## Qtrt1 Queuine tRNA-ribosyltransferase catalytic subunit 1 in Rattus norvegicus

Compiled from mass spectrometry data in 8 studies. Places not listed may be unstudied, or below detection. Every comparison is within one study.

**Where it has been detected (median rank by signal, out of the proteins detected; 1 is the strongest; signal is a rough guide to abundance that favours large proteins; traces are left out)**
- heart primordium  #2500 of 7200 (1 study)
- PC12 cells  #1800 of 2900 (2 studies, 1200 to 2400)
- primitive heart tube  #3100 of 7100 (1 study)
- NR8383 cells  #3500 of 6000 (1 study)
- neurointermediate lobe of pituitary  #4000 of 7400 (2 studies, 3300 to 4700)
- INS-1 cells  #3500 of 5000 (1 study)
- INS-1E cells  #5800 of 10000 (1 study)

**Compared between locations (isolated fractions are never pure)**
- cytoplasm vs total lysate [Rattus norvegicus INS-1E cells]: 1.6× higher (n=3)